## Protein content of human HFFF-TERT fibroblasts 12 hours after HCMV or mock infection, with or without proteasome inhibitors (rows 1–412 of 5774)

Telomerase-immortalized human foetal foreskin fibroblasts (HFFF-TERT) were mock-infected or infected with human cytomegalovirus strain Merlin and harvested as whole-cell lysates 12 hours later. Some cultures received MG132, which blocks the proteasome and also lysosomal cathepsins, or bortezomib, a more selective proteasome inhibitor. The study used these inhibitors to find out which host proteins the virus sends for degradation early in infection. All conditions are pooled here to show the overall composition of these cells.

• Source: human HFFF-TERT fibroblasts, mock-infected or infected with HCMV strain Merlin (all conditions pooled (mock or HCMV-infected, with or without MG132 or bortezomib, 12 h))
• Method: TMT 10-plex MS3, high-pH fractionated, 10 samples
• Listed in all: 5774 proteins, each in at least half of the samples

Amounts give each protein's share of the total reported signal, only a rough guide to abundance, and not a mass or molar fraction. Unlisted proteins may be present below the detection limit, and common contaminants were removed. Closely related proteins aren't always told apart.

Rank	Gene name	Name	Matched species	Abundance (ppm)
1	AHNAK	Neuroblast differentiation-associated protein AHNAK	Homo sapiens	14000
2	VIM	Vimentin	Homo sapiens	10000
3	MYH9	Myosin-9	Homo sapiens	9300
4	FLNA	Filamin-A	Homo sapiens	7200
5	PLEC	Plectin	Homo sapiens	6800
6	PKM	Pyruvate kinase PKM	Homo sapiens	6700
7	EEF1A1P5	Putative elongation factor 1-alpha-like 3	Homo sapiens	5000
8	DYNC1H1	Cytoplasmic dynein 1 heavy chain 1	Homo sapiens	4500
9	ENO1	Alpha-enolase	Homo sapiens	4400
10	H4C1	Histone H4	Homo sapiens	4400
11	GAPDH	Glyceraldehyde-3-phosphate dehydrogenase	Homo sapiens	3900
12	HSP90AA1	Heat shock protein HSP 90-alpha	Homo sapiens	3800
13	CALR	Calreticulin	Homo sapiens	3700
14	HSPA1B	Heat shock 70 kDa protein 1B	Homo sapiens	3600
15	COL6A3	Collagen alpha-3(VI) chain	Homo sapiens	3400
16	HSPA8	Heat shock cognate 71 kDa protein	Homo sapiens	3400
17	HSPA5	Endoplasmic reticulum chaperone BiP	Homo sapiens	3300
18	VCL	Vinculin	Homo sapiens	3300
19	SPTAN1	Spectrin alpha chain, non-erythrocytic 1	Homo sapiens	3300
20	TUBA1A	Tubulin alpha-1A chain	Homo sapiens	3200
21	LGALS1	Galectin-1	Homo sapiens	3100
22	EEF2	Elongation factor 2	Homo sapiens	2700
23	IQGAP1	Ras GTPase-activating-like protein IQGAP1	Homo sapiens	2700
24	CLTC	Clathrin heavy chain 1	Homo sapiens	2700
25	ANXA2P2	Putative annexin A2-like protein	Homo sapiens	2600
26	FN1	Fibronectin	Homo sapiens	2600
27	H2BC18	Histone H2B type 2-F	Homo sapiens	2600
28	TLN1	Talin-1	Homo sapiens	2600
29	LMNA	Prelamin-A/C	Homo sapiens	2600
30	ANXA6	Annexin A6	Homo sapiens	2500
31	HSP90B1	Endoplasmin	Homo sapiens	2400
32	ACTN1	Alpha-actinin-1	Homo sapiens	2400
33	HSPD1	60 kDa heat shock protein, mitochondrial	Homo sapiens	2300
34	SERPINH1	Serpin H1	Homo sapiens	2200
35	XRCC6	X-ray repair cross-complementing protein 6	Homo sapiens	2100
36	ANXA5	Annexin A5	Homo sapiens	2100
37	DST	Dystonin	Homo sapiens	2100
38	ACLY	ATP-citrate synthase	Homo sapiens	2100
39	MYH10	Myosin-10	Homo sapiens	2100
40	MYOF	Myoferlin	Homo sapiens	2100
41	TUBB3	Tubulin beta-3 chain	Homo sapiens	2000
42	PRKDC	DNA-dependent protein kinase catalytic subunit	Homo sapiens	2000
43	ACTN4	Alpha-actinin-4	Homo sapiens	1900
44	HNRNPU	Heterogeneous nuclear ribonucleoprotein U	Homo sapiens	1900
45	SPTBN1	Spectrin beta chain, non-erythrocytic 1	Homo sapiens	1800
46	PFN1	Profilin-1	Homo sapiens	1800
47	P4HB	Protein disulfide-isomerase	Homo sapiens	1800
48	CFL1	Cofilin-1	Homo sapiens	1700
49	TXN	Thioredoxin	Homo sapiens	1700
50	HSPH1	Heat shock protein 105 kDa	Homo sapiens	1600
51	EHD2	EH domain-containing protein 2	Homo sapiens	1600
52	MACF1	Microtubule-actin cross-linking factor 1, isoforms 1/2/3/4/5	Homo sapiens	1600
53	ATP5F1B	ATP synthase F(1) complex subunit beta, mitochondrial	Homo sapiens	1600
54	MAP1B	Microtubule-associated protein 1B	Homo sapiens	1600
55	EEF1A2	Elongation factor 1-alpha 2	Homo sapiens	1500
56	YWHAE	14-3-3 protein epsilon	Homo sapiens	1500
57	CCT3	T-complex protein 1 subunit gamma	Homo sapiens	1500
58	PDIA4	Protein disulfide-isomerase A4	Homo sapiens	1500
59	FASN	Fatty acid synthase	Homo sapiens	1500
60	PLS3	Plastin-3	Homo sapiens	1500
61	CLIC4	Chloride intracellular channel protein 4	Homo sapiens	1400
62	IPO5	Importin-5	Homo sapiens	1400
63	LDHA	L-lactate dehydrogenase A chain	Homo sapiens	1400
64	PGK1	Phosphoglycerate kinase 1	Homo sapiens	1400
65	DSTN	Destrin	Homo sapiens	1400
66	XRCC5	X-ray repair cross-complementing protein 5	Homo sapiens	1400
67	VCP	Transitional endoplasmic reticulum ATPase	Homo sapiens	1400
68	HSP90AB1	Heat shock protein HSP 90-beta	Homo sapiens	1400
69	FSCN1	Fascin	Homo sapiens	1400
70	PSMC1	26S proteasome regulatory subunit 4	Homo sapiens	1400
71	MAP4	Microtubule-associated protein 4	Homo sapiens	1300
72	SYNCRIP	Heterogeneous nuclear ribonucleoprotein Q	Homo sapiens	1300
73	TKT	Transketolase	Homo sapiens	1300
74	UTRN	Utrophin	Homo sapiens	1300
75	MYL6	Myosin light polypeptide 6	Homo sapiens	1300
76	ILF3	Interleukin enhancer-binding factor 3	Homo sapiens	1300
77	CLIC1	Chloride intracellular channel protein 1	Homo sapiens	1300
78	TUBB4B	Tubulin beta-4B chain	Homo sapiens	1300
79	YWHAZ	14-3-3 protein zeta/delta	Homo sapiens	1200
80	EEF1D	Elongation factor 1-delta	Homo sapiens	1200
81	HSPA4	Heat shock 70 kDa protein 4	Homo sapiens	1200
82	EZR	Ezrin	Homo sapiens	1200
83	ATP5F1A	ATP synthase F(1) complex subunit alpha, mitochondrial	Homo sapiens	1200
84	PRDX6	Peroxiredoxin-6	Homo sapiens	1200
85	CCT5	T-complex protein 1 subunit epsilon	Homo sapiens	1200
86	TUBB6	Tubulin beta-6 chain	Homo sapiens	1200
87	UGDH	UDP-glucose 6-dehydrogenase	Homo sapiens	1200
88	CCT2	T-complex protein 1 subunit beta	Homo sapiens	1200
89	PDIA3	Protein disulfide-isomerase A3	Homo sapiens	1200
90	MSN	Moesin	Homo sapiens	1200
91	GCN1	Stalled ribosome sensor GCN1	Homo sapiens	1200
92	HDLBP	Vigilin	Homo sapiens	1200
93	CAPN2	Calpain-2 catalytic subunit	Homo sapiens	1200
94	EPRS1	Bifunctional glutamate/proline--tRNA ligase	Homo sapiens	1100
95	TAGLN	Transgelin	Homo sapiens	1100
96	NUMA1	Nuclear mitotic apparatus protein 1	Homo sapiens	1100
97	RPS2	Small ribosomal subunit protein uS5	Homo sapiens	1100
98	MTHFD1	C-1-tetrahydrofolate synthase, cytoplasmic	Homo sapiens	1100
99	CALM1	Calmodulin	Homo sapiens	1100
100	ACTB	Actin, cytoplasmic 1	Homo sapiens	1100
101	PPIA	Peptidyl-prolyl cis-trans isomerase A	Homo sapiens	1100
102	UL83	65 kDa phosphoprotein	Human cytomegalovirus	1100
103	SND1	Staphylococcal nuclease domain-containing protein 1	Homo sapiens	1100
104	COPA	Coatomer subunit alpha	Homo sapiens	1100
105	GARS1	Glycine--tRNA ligase	Homo sapiens	1100
106	MVP	Major vault protein	Homo sapiens	1100
107	LDHB	L-lactate dehydrogenase B chain	Homo sapiens	1100
108	FLNB	Filamin-B	Homo sapiens	1100
109	LRPPRC	Leucine-rich PPR motif-containing protein, mitochondrial	Homo sapiens	1100
110	SNRNP200	U5 small nuclear ribonucleoprotein 200 kDa helicase	Homo sapiens	1100
111	MYL12B	Myosin regulatory light chain 12B	Homo sapiens	1100
112	CANX	Calnexin	Homo sapiens	1100
113	ENO3	Beta-enolase	Homo sapiens	1100
114	UBA1	Ubiquitin-like modifier-activating enzyme 1	Homo sapiens	1100
115	GSTP1	Glutathione S-transferase P	Homo sapiens	1100
116	DPYSL3	Dihydropyrimidinase-related protein 3	Homo sapiens	1000
117	ALDOA	Fructose-bisphosphate aldolase A	Homo sapiens	1000
118	CCT6A	T-complex protein 1 subunit zeta	Homo sapiens	1000
119	CALU	Calumenin	Homo sapiens	1000
120	TPM3	Tropomyosin alpha-3 chain	Homo sapiens	1000
121	RPLP0	Large ribosomal subunit protein uL10	Homo sapiens	1000
122	COPG1	Coatomer subunit gamma-1	Homo sapiens	1000
123	RARS1	Arginine--tRNA ligase, cytoplasmic	Homo sapiens	1000
124	NME2	Nucleoside diphosphate kinase B	Homo sapiens	1000
125	CKAP4	Cytoskeleton-associated protein 4	Homo sapiens	1000
126	PYGB	Glycogen phosphorylase, brain form	Homo sapiens	1000
127	CCT8	T-complex protein 1 subunit theta	Homo sapiens	1000
128	RPS3A	Small ribosomal subunit protein eS1	Homo sapiens	1000
129	COPB1	Coatomer subunit beta	Homo sapiens	1000
130	NCL	Nucleolin	Homo sapiens	1000
131	RRBP1	Ribosome-binding protein 1	Homo sapiens	990
132	RPS3	Small ribosomal subunit protein uS3	Homo sapiens	990
133	IDH1	Isocitrate dehydrogenase [NADP] cytoplasmic	Homo sapiens	990
134	IARS1	Isoleucine--tRNA ligase, cytoplasmic	Homo sapiens	990
135	DPYSL2	Dihydropyrimidinase-related protein 2	Homo sapiens	980
136	CAND1	Cullin-associated NEDD8-dissociated protein 1	Homo sapiens	980
137	NAP1L1	Nucleosome assembly protein 1-like 1	Homo sapiens	980
138	EIF3A	Eukaryotic translation initiation factor 3 subunit A	Homo sapiens	970
139	HADHA	Trifunctional enzyme subunit alpha, mitochondrial	Homo sapiens	960
140	DHX9	ATP-dependent RNA helicase A	Homo sapiens	960
141	CAVIN1	Caveolae-associated protein 1	Homo sapiens	940
142	RPL4	Large ribosomal subunit protein uL4	Homo sapiens	940
143	GSPT1	Eukaryotic peptide chain release factor GTP-binding subunit ERF3A	Homo sapiens	940
144	HSPA9	Stress-70 protein, mitochondrial	Homo sapiens	940
145	TCP1	T-complex protein 1 subunit alpha	Homo sapiens	930
146	ANXA1	Annexin A1	Homo sapiens	930
147	TNPO1	Transportin-1	Homo sapiens	930
148	CAP1	Adenylyl cyclase-associated protein 1	Homo sapiens	920
149	RPN1	Dolichyl-diphosphooligosaccharide--protein glycosyltransferase subunit 1	Homo sapiens	920
150	PRPF8	Pre-mRNA-processing-splicing factor 8	Homo sapiens	920
151	ANPEP	Aminopeptidase N	Homo sapiens	910
152	WDR1	WD repeat-containing protein 1	Homo sapiens	910
153	STIP1	Stress-induced-phosphoprotein 1	Homo sapiens	910
154	ANXA2	Annexin A2	Homo sapiens	910
155	TPT1	Translationally-controlled tumor protein	Homo sapiens	900
156	DDB1	DNA damage-binding protein 1	Homo sapiens	900
157	AARS1	Alanine--tRNA ligase, cytoplasmic	Homo sapiens	890
158	NES	Nestin	Homo sapiens	890
159	PA2G4	Proliferation-associated protein 2G4	Homo sapiens	880
160	AP2B1	AP-2 complex subunit beta	Homo sapiens	880
161	GDI2	Rab GDP dissociation inhibitor beta	Homo sapiens	880
162	RPL17	Large ribosomal subunit protein uL22	Homo sapiens	880
163	LARS1	Leucine--tRNA ligase, cytoplasmic	Homo sapiens	870
164	KPNB1	Importin subunit beta-1	Homo sapiens	870
165	HNRNPA1	Heterogeneous nuclear ribonucleoprotein A1	Homo sapiens	870
166	HYOU1	Hypoxia up-regulated protein 1	Homo sapiens	860
167	HNRNPC	Heterogeneous nuclear ribonucleoproteins C1/C2	Homo sapiens	860
168	NQO1	NAD(P)H dehydrogenase [quinone] 1	Homo sapiens	860
169	TRIM28	Transcription intermediary factor 1-beta	Homo sapiens	850
170	MYO1C	Unconventional myosin-Ic	Homo sapiens	850
171	GDI1	Rab GDP dissociation inhibitor alpha	Homo sapiens	850
172	VDAC1	Non-selective voltage-gated ion channel VDAC1	Homo sapiens	840
173	MYLK	Myosin light chain kinase, smooth muscle	Homo sapiens	840
174	HNRNPA2B1	Heterogeneous nuclear ribonucleoproteins A2/B1	Homo sapiens	830
175	TAGLN2	Transgelin-2	Homo sapiens	830
176	HNRNPAB	Heterogeneous nuclear ribonucleoprotein A/B	Homo sapiens	830
177	HNRNPD	Heterogeneous nuclear ribonucleoprotein D0	Homo sapiens	820
178	DDX17	Probable ATP-dependent RNA helicase DDX17	Homo sapiens	820
179	CAPN1	Calpain-1 catalytic subunit	Homo sapiens	820
180	RPS17	Small ribosomal subunit protein eS17	Homo sapiens	820
181	SF3B2	Splicing factor 3B subunit 2	Homo sapiens	820
182	MME	Neprilysin	Homo sapiens	820
183	RACK1	Small ribosomal subunit protein RACK1	Homo sapiens	800
184	NPM1	Nucleophosmin	Homo sapiens	800
185	GSN	Gelsolin	Homo sapiens	800
186	LMNB1	Lamin-B1	Homo sapiens	800
187	EIF4A2	Eukaryotic initiation factor 4A-II	Homo sapiens	800
188	CCT7	T-complex protein 1 subunit eta	Homo sapiens	790
189	HNRNPM	Heterogeneous nuclear ribonucleoprotein M	Homo sapiens	790
190	ECPAS	Proteasome adapter and scaffold protein ECM29	Homo sapiens	790
191	PRKCSH	Glucosidase 2 subunit beta	Homo sapiens	790
192	ATIC	Bifunctional purine biosynthesis protein ATIC	Homo sapiens	780
193	GANAB	Neutral alpha-glucosidase AB	Homo sapiens	780
194	HNRNPK	Heterogeneous nuclear ribonucleoprotein K	Homo sapiens	780
195	RANBP2	E3 SUMO-protein ligase RanBP2	Homo sapiens	780
196	PFKP	ATP-dependent 6-phosphofructokinase, platelet type	Homo sapiens	780
197	KTN1	Kinectin	Homo sapiens	780
198	EIF4G1	Eukaryotic translation initiation factor 4 gamma 1	Homo sapiens	770
199	YWHAQ	14-3-3 protein theta	Homo sapiens	770
200	UGP2	UTP--glucose-1-phosphate uridylyltransferase	Homo sapiens	760
201	XPO1	Exportin-1	Homo sapiens	760
202	USP5	Ubiquitin carboxyl-terminal hydrolase 5	Homo sapiens	760
203	DYNC1LI1	Cytoplasmic dynein 1 light intermediate chain 1	Homo sapiens	750
204	TXNRD1	Thioredoxin reductase 1, cytoplasmic	Homo sapiens	750
205	CYB5R3	NADH-cytochrome b5 reductase 3	Homo sapiens	750
206	GOLGB1	Golgin subfamily B member 1	Homo sapiens	740
207	ITGB1	Integrin beta-1	Homo sapiens	740
208	CCT4	T-complex protein 1 subunit delta	Homo sapiens	740
209	NONO	Non-POU domain-containing octamer-binding protein	Homo sapiens	720
210	GSTO1	Glutathione S-transferase omega-1	Homo sapiens	720
211	HSPB1	Heat shock protein beta-1	Homo sapiens	720
212	RPS9	Small ribosomal subunit protein uS4	Homo sapiens	710
213	CNN3	Calponin-3	Homo sapiens	710
214	DDX39B	Spliceosome RNA helicase DDX39B	Homo sapiens	710
215	RPSA	Small ribosomal subunit protein uS2	Homo sapiens	710
216	EIF3D	Eukaryotic translation initiation factor 3 subunit D	Homo sapiens	710
217	G6PD	Glucose-6-phosphate 1-dehydrogenase	Homo sapiens	710
218	CKAP5	Cytoskeleton-associated protein 5	Homo sapiens	700
219	UBR4	E3 ubiquitin-protein ligase UBR4	Homo sapiens	700
220	TPR	Nucleoprotein TPR	Homo sapiens	700
221	LAMC1	Laminin subunit gamma-1	Homo sapiens	700
222	SEPTIN7	Septin-7	Homo sapiens	690
223	HNRNPUL2	Heterogeneous nuclear ribonucleoprotein U-like protein 2	Homo sapiens	680
224	DBI	Acyl-CoA-binding protein	Homo sapiens	680
225	CALD1	Caldesmon	Homo sapiens	680
226	EHD4	EH domain-containing protein 4	Homo sapiens	680
227	MDH2	Malate dehydrogenase, mitochondrial	Homo sapiens	680
228	PGD	6-phosphogluconate dehydrogenase, decarboxylating	Homo sapiens	670
229	ADH5	Alcohol dehydrogenase class-3	Homo sapiens	670
230	LMNB2	Lamin-B2	Homo sapiens	670
231	ACSL3	Fatty acid CoA ligase Acsl3	Homo sapiens	670
232	COPS4	COP9 signalosome complex subunit 4	Homo sapiens	670
233	CTNNA1	Catenin alpha-1	Homo sapiens	660
234	PSMC4	26S proteasome regulatory subunit 6B	Homo sapiens	660
235	EIF3H	Eukaryotic translation initiation factor 3 subunit H	Homo sapiens	660
236	EHD1	EH domain-containing protein 1	Homo sapiens	660
237	PSMD2	26S proteasome non-ATPase regulatory subunit 2	Homo sapiens	660
238	HNRNPDL	Heterogeneous nuclear ribonucleoprotein D-like	Homo sapiens	660
239	ACTR2	Actin-related protein 2	Homo sapiens	660
240	TUBB	Tubulin beta chain	Homo sapiens	660
241	PLOD2	Procollagen-lysine,2-oxoglutarate 5-dioxygenase 2	Homo sapiens	660
242	PARP1	Poly [ADP-ribose] polymerase 1	Homo sapiens	650
243	S100A11	Protein S100-A11	Homo sapiens	650
244	HNRNPL	Heterogeneous nuclear ribonucleoprotein L	Homo sapiens	650
245	HK1	Hexokinase-1	Homo sapiens	650
246	EEF1G	Elongation factor 1-gamma	Homo sapiens	640
247	RUVBL1	RuvB-like 1	Homo sapiens	640
248	GOLGA3	Golgin subfamily A member 3	Homo sapiens	640
249	CAST	Calpastatin	Homo sapiens	640
250	HNRNPR	Heterogeneous nuclear ribonucleoprotein R	Homo sapiens	640
251	SEPTIN9	Septin-9	Homo sapiens	640
252	EIF4G2	Eukaryotic translation initiation factor 4 gamma 2	Homo sapiens	640
253	RPL3	Large ribosomal subunit protein uL3	Homo sapiens	630
254	SF3B1	Splicing factor 3B subunit 1	Homo sapiens	630
255	DNAJC13	DnaJ homolog subfamily C member 13	Homo sapiens	630
256	SEC31A	Protein transport protein Sec31A	Homo sapiens	630
257	PSMC2	26S proteasome regulatory subunit 7	Homo sapiens	620
258	NT5E	5'-nucleotidase	Homo sapiens	620
259	IFIT2	Interferon-induced protein with tetratricopeptide repeats 2	Homo sapiens	620
260	ITGAV	Integrin alpha-V	Homo sapiens	620
261	RCN1	Reticulocalbin-1	Homo sapiens	620
262	UL123	Immediate early protein IE1	Human cytomegalovirus	620
263	PSMD11	26S proteasome non-ATPase regulatory subunit 11	Homo sapiens	620
264	MATR3	Matrin-3	Homo sapiens	620
265	RPS4X	Small ribosomal subunit protein eS4, X isoform	Homo sapiens	620
266	UGGT1	UDP-glucose:glycoprotein glucosyltransferase 1	Homo sapiens	610
267	PRPH	Peripherin	Homo sapiens	610
268	ALCAM	CD166 antigen	Homo sapiens	610
269	IFIT3	Interferon-induced protein with tetratricopeptide repeats 3	Homo sapiens	610
270	PAPSS2	Bifunctional 3'-phosphoadenosine 5'-phosphosulfate synthase 2	Homo sapiens	610
271	SEC23A	Protein transport protein Sec23A	Homo sapiens	610
272	EIF5A	Eukaryotic translation initiation factor 5A-1	Homo sapiens	610
273	THBS1	Thrombospondin-1	Homo sapiens	610
274	PSMD1	26S proteasome non-ATPase regulatory subunit 1	Homo sapiens	610
275	RPL10	Large ribosomal subunit protein uL16	Homo sapiens	610
276	POLR2A	DNA-directed RNA polymerase II subunit RPB1	Homo sapiens	610
277	COL12A1	Collagen alpha-1(XII) chain	Homo sapiens	600
278	HSD17B4	Peroxisomal multifunctional enzyme type 2	Homo sapiens	600
279	TUFM	Elongation factor Tu, mitochondrial	Homo sapiens	590
280	IMPDH2	Inosine-5'-monophosphate dehydrogenase 2	Homo sapiens	590
281	CNN2	Calponin-2	Homo sapiens	590
282	ESYT1	Extended synaptotagmin-1	Homo sapiens	590
283	USP9X	Ubiquitin carboxyl-terminal hydrolase 9X	Homo sapiens	590
284	PRDX1	Peroxiredoxin-1	Homo sapiens	590
285	SERPINB6	Serpin B6	Homo sapiens	590
286	NPEPPS	Puromycin-sensitive aminopeptidase	Homo sapiens	590
287	SUPT16H	FACT complex subunit SPT16	Homo sapiens	590
288	BZW1	eIF5-mimic protein 2	Homo sapiens	580
289	ANXA11	Annexin A11	Homo sapiens	580
290	EFTUD2	116 kDa U5 small nuclear ribonucleoprotein component	Homo sapiens	580
291	UPF1	Regulator of nonsense transcripts 1	Homo sapiens	580
292	EIF3B	Eukaryotic translation initiation factor 3 subunit B	Homo sapiens	580
293	ARPC3	Actin-related protein 2/3 complex subunit 3	Homo sapiens	580
294	RAB7A	Ras-related protein Rab-7a	Homo sapiens	580
295	RPS7	Small ribosomal subunit protein eS7	Homo sapiens	570
296	AHSA1	Activator of 90 kDa heat shock protein ATPase homolog 1	Homo sapiens	570
297	NARS1	Asparagine--tRNA ligase, cytoplasmic	Homo sapiens	570
298	TPI1	Triosephosphate isomerase	Homo sapiens	560
299	CUL4B	Cullin-4B	Homo sapiens	560
300	LAP3	Cytosol aminopeptidase	Homo sapiens	560
301	COL6A1	Collagen alpha-1(VI) chain	Homo sapiens	560
302	DCTN1	Dynactin subunit 1	Homo sapiens	560
303	GLUD1	Glutamate dehydrogenase 1, mitochondrial	Homo sapiens	560
304	CARS1	Cysteine--tRNA ligase, cytoplasmic	Homo sapiens	560
305	COPB2	Coatomer subunit beta'	Homo sapiens	560
306	DDX3X	ATP-dependent RNA helicase DDX3X	Homo sapiens	560
307	USP14	Ubiquitin carboxyl-terminal hydrolase 14	Homo sapiens	560
308	ETF1	Eukaryotic peptide chain release factor subunit 1	Homo sapiens	560
309	FERMT2	Fermitin family homolog 2	Homo sapiens	560
310	HMGB1	High mobility group protein B1	Homo sapiens	560
311	RPL10A	Large ribosomal subunit protein uL1	Homo sapiens	560
312	CFL2	Cofilin-2	Homo sapiens	560
313	PDIA6	Protein disulfide-isomerase A6	Homo sapiens	550
314	PSMC5	26S proteasome regulatory subunit 8	Homo sapiens	550
315	TPM4	Tropomyosin alpha-4 chain	Homo sapiens	550
316	PLIN3	Perilipin-3	Homo sapiens	550
317	EEF1B2	Elongation factor 1-beta	Homo sapiens	550
318	TMED10	Transmembrane emp24 domain-containing protein 10	Homo sapiens	550
319	SRP54	Signal recognition particle subunit SRP54	Homo sapiens	550
320	UBA6	Ubiquitin-like modifier-activating enzyme 6	Homo sapiens	550
321	CAD	Multifunctional protein CAD	Homo sapiens	550
322	SET	Protein SET	Homo sapiens	550
323	TOP2B	DNA topoisomerase 2-beta	Homo sapiens	550
324	LRP1	Prolow-density lipoprotein receptor-related protein 1	Homo sapiens	550
325	SF3B3	Splicing factor 3B subunit 3	Homo sapiens	540
326	PPA1	Inorganic pyrophosphatase	Homo sapiens	540
327	FH	Fumarate hydratase, mitochondrial	Homo sapiens	540
328	MCP	Major capsid protein	Human cytomegalovirus	540
329	PSMD12	26S proteasome non-ATPase regulatory subunit 12	Homo sapiens	540
330	PTBP1	Polypyrimidine tract-binding protein 1	Homo sapiens	540
331	PARK7	Parkinson disease protein 7	Homo sapiens	540
332	SRP68	Signal recognition particle subunit SRP68	Homo sapiens	540
333	CBR1	Carbonyl reductase [NADPH] 1	Homo sapiens	540
334	P4HA1	Prolyl 4-hydroxylase subunit alpha-1	Homo sapiens	540
335	DNM2	Dynamin-2	Homo sapiens	540
336	ATP2A2	Sarcoplasmic/endoplasmic reticulum calcium ATPase 2	Homo sapiens	540
337	ARCN1	Coatomer subunit delta	Homo sapiens	540
338	MCM4	DNA replication licensing factor MCM4	Homo sapiens	540
339	PDLIM5	PDZ and LIM domain protein 5	Homo sapiens	530
340	FAM114A1	Protein NOXP20	Homo sapiens	530
341	DNAJB4	DnaJ homolog subfamily B member 4	Homo sapiens	530
342	EIF3E	Eukaryotic translation initiation factor 3 subunit E	Homo sapiens	530
343	LAMB1	Laminin subunit beta-1	Homo sapiens	520
344	SSB	Lupus La protein	Homo sapiens	520
345	USP7	Ubiquitin carboxyl-terminal hydrolase 7	Homo sapiens	520
346	TUBA4A	Tubulin alpha-4A chain	Homo sapiens	520
347	EIF4A1	Eukaryotic initiation factor 4A-I	Homo sapiens	520
348	SEPTIN2	Septin-2	Homo sapiens	520
349	RPS6	Small ribosomal subunit protein eS6	Homo sapiens	520
350	DDX5	Probable ATP-dependent RNA helicase DDX5	Homo sapiens	520
351	EIF3F	Eukaryotic translation initiation factor 3 subunit F	Homo sapiens	520
352	MTREX	Exosome RNA helicase MTR4	Homo sapiens	520
353	AP2A1	AP-2 complex subunit alpha-1	Homo sapiens	510
354	PSMD13	26S proteasome non-ATPase regulatory subunit 13	Homo sapiens	510
355	PPFIBP1	Liprin-beta-1	Homo sapiens	510
356	PCMT1	Protein-L-isoaspartate(D-aspartate) O-methyltransferase	Homo sapiens	510
357	RPS23	Small ribosomal subunit protein uS12	Homo sapiens	510
358	PSMC6	26S proteasome regulatory subunit 10B	Homo sapiens	510
359	PCBP2	Poly(rC)-binding protein 2	Homo sapiens	510
360	RPL13	Large ribosomal subunit protein eL13	Homo sapiens	510
361	AP3B1	AP-3 complex subunit beta-1	Homo sapiens	510
362	CBX5	Chromobox protein homolog 5	Homo sapiens	510
363	CORO1C	Coronin-1C	Homo sapiens	510
364	CAPZB	F-actin-capping protein subunit beta	Homo sapiens	510
365	EEA1	Early endosome antigen 1	Homo sapiens	500
366	SRSF1	Serine/arginine-rich splicing factor 1	Homo sapiens	500
367	SCP2	Sterol carrier protein 2	Homo sapiens	500
368	CSDE1	Cold shock domain-containing protein E1	Homo sapiens	500
369	EEF1A1	Elongation factor 1-alpha 1	Homo sapiens	500
370	SLC3A2	Amino acid transporter heavy chain SLC3A2	Homo sapiens	500
371	AP3D1	AP-3 complex subunit delta-1	Homo sapiens	500
372	MAP1A	Microtubule-associated protein 1A	Homo sapiens	500
373	EPS15L1	Epidermal growth factor receptor substrate 15-like 1	Homo sapiens	490
374	PDCD11	Protein RRP5 homolog	Homo sapiens	490
375	ANP32B	Acidic leucine-rich nuclear phosphoprotein 32 family member B	Homo sapiens	490
376	PCNA	Proliferating cell nuclear antigen	Homo sapiens	490
377	CD109	CD109 antigen	Homo sapiens	490
378	EIF3M	Eukaryotic translation initiation factor 3 subunit M	Homo sapiens	490
379	SEC24D	Protein transport protein Sec24D	Homo sapiens	490
380	PSMC3	26S proteasome regulatory subunit 6A	Homo sapiens	490
381	RPL32	Large ribosomal subunit protein eL32	Homo sapiens	490
382	PPP1CA	Serine/threonine-protein phosphatase PP1-alpha catalytic subunit	Homo sapiens	490
383	YARS1	Tyrosine--tRNA ligase, cytoplasmic	Homo sapiens	490
384	RPL23A	Large ribosomal subunit protein uL23	Homo sapiens	490
385	EIF5	Eukaryotic translation initiation factor 5	Homo sapiens	490
386	GOLGA4	Golgin subfamily A member 4	Homo sapiens	480
387	PDCD4	Programmed cell death protein 4	Homo sapiens	480
388	TARS1	Threonine--tRNA ligase 1, cytoplasmic	Homo sapiens	480
389	FAM120A	Constitutive coactivator of PPAR-gamma-like protein 1	Homo sapiens	480
390	GMPS	GMP synthase [glutamine-hydrolyzing]	Homo sapiens	480
391	PSME1	Proteasome activator complex subunit 1	Homo sapiens	480
392	SYNE1	Nesprin-1	Homo sapiens	480
393	RPL7	Large ribosomal subunit protein uL30	Homo sapiens	480
394	GART	Trifunctional purine biosynthetic protein adenosine-3	Homo sapiens	480
395	DCTN2	Dynactin subunit 2	Homo sapiens	480
396	AHCY	Adenosylhomocysteinase	Homo sapiens	480
397	SFPQ	Splicing factor, proline- and glutamine-rich	Homo sapiens	480
398	SARS1	Serine--tRNA ligase, cytoplasmic	Homo sapiens	480
399	ALDH7A1	Alpha-aminoadipic semialdehyde dehydrogenase	Homo sapiens	480
400	HSPA6	Heat shock 70 kDa protein 6	Homo sapiens	470
401	SMC1A	Structural maintenance of chromosomes protein 1A	Homo sapiens	470
402	DDX1	ATP-dependent RNA helicase DDX1	Homo sapiens	470
403	TRIO	Triple functional domain protein	Homo sapiens	470
404	ECHS1	Enoyl-CoA hydratase, mitochondrial	Homo sapiens	470
405	PGAM1	Phosphoglycerate mutase 1	Homo sapiens	470
406	RTCB	RNA-splicing ligase RtcB homolog	Homo sapiens	470
407	RTRAF	RNA transcription, translation and transport factor protein	Homo sapiens	470
408	TALDO1	Transaldolase	Homo sapiens	470
409	RPS19	Small ribosomal subunit protein eS19	Homo sapiens	470
410	PDLIM1	PDZ and LIM domain protein 1	Homo sapiens	470
411	ALDH1L2	Mitochondrial 10-formyltetrahydrofolate dehydrogenase	Homo sapiens	470
412	SHMT2	Serine hydroxymethyltransferase, mitochondrial	Homo sapiens	470

The most abundant proteins are the large cytoskeletal and scaffold proteins typical of fibroblasts, such as AHNAK, vimentin, non-muscle myosin-9, filamin-A and plectin, along with glycolytic enzymes and chaperones. Extracellular matrix components such as collagen VI alpha-3 and fibronectin fit the fibroblast origin. Because infected and drug-treated samples are pooled with mock samples, this list reflects a mixture of states rather than resting cells.